Zea mays LOC100194018 (USP family protein)

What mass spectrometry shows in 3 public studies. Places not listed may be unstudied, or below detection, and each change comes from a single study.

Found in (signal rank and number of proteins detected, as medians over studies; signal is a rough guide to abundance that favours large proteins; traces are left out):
  leaf [no. 190 of 1500 (2 studies, 150 to 240)]
  root (Zea mays with Herbaspirillum seropedicae) [no. 280 of 1000 (1 study)]

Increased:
  roots of maize seedlings (var. Dekalb 7815) grown in CaCl2 solution | Herbaspirillum seropedicae HRC54 inoculation vs uninoculated | 1.6× (n=3)